Proteome of cultured mouse skin fibroblasts (wild type, across a circadian time course) [1-358 of 5370]

Skin fibroblasts from wild-type mice were grown in culture and collected at successive time points over several days, without external cues such as light or temperature cycles. These wild-type cells serve as the reference for a study asking whether 24-hour molecular rhythms persist without BMAL1, a transcription factor at the core of the mammalian circadian clock. Here all time points are combined to describe what the cells contain overall.

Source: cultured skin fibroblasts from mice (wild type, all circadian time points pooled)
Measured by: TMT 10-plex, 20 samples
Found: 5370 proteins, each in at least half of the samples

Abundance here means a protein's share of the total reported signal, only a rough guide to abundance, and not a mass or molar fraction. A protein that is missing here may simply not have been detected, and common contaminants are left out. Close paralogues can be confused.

Ahnak: 1.8%
Plec: 0.95%
Myh9: 0.88%
Flna: 0.77%
Vim: 0.7%
Sptan1: 0.57%
Fn1: 0.56%
Ncl: 0.51%
Flnb: 0.5%
Actg1/Actb: 0.49%
Col1a1: 0.47%
Hspa8: 0.45%
Dync1h1: 0.45%
Hsp90ab1: 0.41%
Col3a1: 0.41%
Tpm1: 0.39%
Sptbn1: 0.39%
Lmna: 0.38%
P4hb: 0.38%
Anxa2: 0.36%
Eef1a1: 0.36%
Col1a2: 0.34%
Hsp90b1: 0.34%
Tln1: 0.34%
Eno1: 0.34%
Pdia3: 0.34%
Pkm: 0.34%
Anxa6: 0.33%
H2bc7/H2bc12/Hist1h2bp/…: 0.33%
Vcl: 0.33%
Eef2: 0.33%
Msn: 0.32%
Calr: 0.3%
Hspa5: 0.29%
Anxa1: 0.29%
Cald1: 0.28%
Tuba1b: 0.26%
Cltc: 0.26%
Actn1: 0.26%
Lgals1: 0.25%
Fbn1: 0.25%
Anxa5: 0.24%
Lrp1: 0.24%
Fasn: 0.23%
Rnf213: 0.23%
Psap: 0.22%
Stip1: 0.22%
Pgk1: 0.22%
Gapdh: 0.22%
Ahnak2: 0.22%
Cfl1: 0.21%
Myh10: 0.21%
Hnrnpa2b1: 0.21%
Tubb4b/Tubb4a: 0.21%
Npm1: 0.21%
Hspg2: 0.2%
Ppia: 0.2%
Serpinh1: 0.2%
Canx: 0.19%
Nme2: 0.19%
Rrbp1: 0.19%
Vcp: 0.19%
Map4: 0.19%
S100a6: 0.18%
Pdia4: 0.18%
Ldha: 0.18%
Prdx1: 0.18%
Hspa4: 0.17%
Hspd1: 0.17%
Ywhaz: 0.17%
Ckap4: 0.17%
Eif3a: 0.17%
Fbln2: 0.17%
Ywhae: 0.16%
Aldoa: 0.16%
Myof: 0.16%
Eef1g: 0.16%
Eprs1: 0.16%
Iqgap1: 0.16%
Gsn: 0.16%
Igf2r: 0.15%
Hspa9: 0.15%
Cast: 0.15%
Atp5f1a: 0.15%
Hnrnpm: 0.15%
Eif4a1: 0.14%
Rps3: 0.14%
Tpi1: 0.14%
Hsp90aa1: 0.14%
Tpm4: 0.14%
Cct8: 0.14%
Akap12: 0.14%
Uba1: 0.14%
Tpm3: 0.14%
Calu: 0.14%
Hnrnpk: 0.14%
Pgam1: 0.14%
Hdlbp: 0.13%
Lasp1: 0.13%
Cttn: 0.13%
Sec31a: 0.13%
H4c1: 0.13%
Rps19: 0.13%
Serbp1: 0.13%
H2ax: 0.13%
Prep: 0.13%
Idh1: 0.12%
Col6a3: 0.12%
Snd1: 0.12%
Pgd: 0.12%
Atp5f1b: 0.12%
Tpr: 0.12%
Gsto1: 0.12%
Hnrnpu: 0.12%
Tkt: 0.12%
Gpi: 0.12%
Copa: 0.12%
Hspe1: 0.12%
Lmnb1: 0.12%
Aars1: 0.12%
Dpysl3: 0.12%
Hnrnpa3: 0.12%
Rpn1: 0.11%
Hist1h2af/H2ac12/H2ac25: 0.11%
Hnrnpab: 0.11%
Tmsb4x: 0.11%
Col5a1: 0.11%
Hmgb2: 0.11%
P4ha1: 0.11%
Hmgb1: 0.11%
Pdia6: 0.11%
Gstm1: 0.11%
Sod1: 0.11%
Vdac1: 0.11%
Rps3a: 0.11%
Cct4: 0.11%
Rps4x: 0.11%
Vars1: 0.11%
Slc25a4: 0.11%
Cct6a: 0.11%
Cand1: 0.1%
Tnks1bp1: 0.1%
Rps27a: 0.1%
Ap2b1: 0.1%
Kpnb1: 0.1%
Tagln2: 0.1%
Rps2: 0.1%
Myl6: 0.1%
G6pdx: 0.1%
Atp1a1: 0.1%
Actn4: 0.1%
Pls3: 0.1%
Acly: 0.1%
Hnrnpd: 0.099%
Ephx1: 0.099%
Rack1: 0.099%
Copg1: 0.098%
Cct7: 0.098%
S100a4: 0.098%
Pdcd6ip: 0.098%
Glg1: 0.096%
Syncrip: 0.095%
Ppl: 0.095%
Gdi2: 0.093%
Myl12a: 0.093%
Sfpq: 0.093%
Eif4g1: 0.093%
Tpt1: 0.093%
Ctnna1: 0.093%
Trim28: 0.092%
Ddx5: 0.091%
Rars1: 0.091%
Mdh2: 0.091%
Copb2: 0.091%
Pfn1: 0.09%
Csrp1: 0.09%
Gstm2: 0.09%
Khsrp: 0.089%
Kif5b: 0.089%
Hyou1: 0.089%
Rcn1: 0.089%
Psat1: 0.089%
Fscn1: 0.089%
Cap1: 0.089%
Aldh1a7: 0.088%
Akr1b1: 0.088%
Rai14: 0.088%
Basp1: 0.088%
Hnrnpa1: 0.088%
Cct3: 0.087%
Hk1: 0.087%
Hnrnpc: 0.087%
Dhx9: 0.087%
Rps16: 0.087%
Got2: 0.087%
Rnh1: 0.087%
Cct2: 0.087%
Hist2h2aa1/H2ac20: 0.086%
Calm1: 0.085%
Set: 0.085%
Mthfd1: 0.085%
Septin7: 0.085%
S100a11: 0.085%
Ptn: 0.085%
Nedd4: 0.084%
Tcof1: 0.084%
Dpysl2: 0.084%
Eif4b: 0.084%
Atic: 0.084%
Txndc5: 0.083%
Psme1: 0.083%
Etfa: 0.083%
Glud1: 0.083%
Ganab: 0.083%
Tars1: 0.083%
Cavin1: 0.083%
Rab1a: 0.083%
Vdac2: 0.082%
Col6a2: 0.082%
Npepps: 0.082%
Pcbp1: 0.082%
Ppib: 0.081%
Wdr1: 0.081%
Txn: 0.081%
Aldh2: 0.081%
Anxa4: 0.081%
Fkbp5: 0.081%
Lamb1: 0.081%
Tagln: 0.081%
Tcp1: 0.08%
Gars1: 0.08%
Map1b: 0.08%
Ahcy: 0.08%
Anxa8: 0.08%
Arhgdia: 0.079%
Adk: 0.079%
Cct5: 0.079%
Arcn1: 0.079%
Aco2: 0.078%
Rplp0: 0.078%
Man2a1: 0.078%
Rcn3: 0.078%
Rps7: 0.078%
Eif5a/Eif5a2: 0.077%
Ddx39b: 0.077%
Col6a1: 0.077%
Ipo5: 0.077%
Pa2g4: 0.077%
Cnbp: 0.077%
Nucb1: 0.077%
Vwa5a: 0.076%
Actc1/Acta1: 0.076%
Slc25a3: 0.076%
Copb1: 0.075%
Hadha: 0.075%
Mdh1: 0.075%
Ddb1: 0.075%
St13: 0.075%
Top2b: 0.074%
Rps12: 0.074%
Psma6: 0.074%
Lima1: 0.074%
Dstn: 0.074%
Ywhaq: 0.074%
Rps9: 0.074%
Epb41l2: 0.073%
Fkbp3: 0.073%
Rbp1: 0.073%
Snrnp200: 0.073%
Uggt1: 0.073%
Ap2a2: 0.073%
Capn2: 0.073%
Cbx3: 0.072%
H1-4: 0.072%
Ppp2r1a: 0.072%
Eea1: 0.072%
Ranbp2: 0.072%
Serpinb6: 0.072%
Yars1: 0.071%
Prkcsh: 0.071%
Anp32a: 0.071%
Eif2s2: 0.071%
Plod2: 0.071%
Lta4h: 0.071%
Fkbp9: 0.07%
Psmd2: 0.07%
Myo1c: 0.07%
Psmc3: 0.07%
Ssb: 0.07%
Thrap3: 0.07%
Pabpc1: 0.07%
Immt: 0.07%
Acin1: 0.07%
Utrn: 0.07%
Eef1b: 0.069%
Mrc2: 0.069%
Serpinb1a: 0.069%
Hnrnpl: 0.069%
Ctsb: 0.069%
Ifi204: 0.069%
Rdx: 0.069%
Cs: 0.068%
Acaa2: 0.068%
Ddx3x/D1Pas1: 0.068%
Ctsd: 0.068%
Fkbp10: 0.067%
Tpm2: 0.067%
Pdcd4: 0.067%
Srsf1: 0.067%
Itgb1: 0.066%
Lap3: 0.066%
Dars1: 0.066%
Ugt1a7: 0.066%
Rps5: 0.066%
Hnrnpa0: 0.066%
Ywhag: 0.066%
Pck2: 0.066%
Atp2a2: 0.065%
Caprin1: 0.065%
Pygb: 0.065%
Psmd1: 0.065%
Clic1: 0.065%
Lpp: 0.064%
Prpf8: 0.064%
Ktn1: 0.064%
S100a10: 0.064%
Nsfl1c: 0.064%
Gaa: 0.063%
Clta: 0.063%
Ak1: 0.063%
Ddx1: 0.063%
Gfpt1: 0.063%
Ezr: 0.063%
Phgdh: 0.063%
Capzb: 0.062%
Aldh1l2: 0.062%
Eef1d: 0.062%
Gart: 0.062%
Rpl23a: 0.062%
Psmc2: 0.062%
Nars1: 0.062%
Mybbp1a: 0.062%
Ubap2l: 0.062%
Stat1: 0.062%
Rpl10a: 0.061%
Numa1: 0.061%
Actr3: 0.061%
Taldo1: 0.061%
Npc2: 0.061%
Phb2: 0.061%
Anxa3: 0.061%
Vps35: 0.061%
Nono: 0.06%
Ralgapa1: 0.06%
Xdh: 0.06%
Acat1: 0.06%
Capn1: 0.06%
Vat1: 0.06%

Large cytoskeletal scaffolds lead the list, including AHNAK, plectin, non-muscle myosin-9, filamins and vimentin, together with the secreted matrix proteins fibronectin, fibrillin-1 and collagens type I and III, as expected for fibroblasts laying down extracellular matrix. ER chaperones and protein disulfide-isomerases involved in collagen folding, such as BiP, endoplasmin and calreticulin, are also prominent.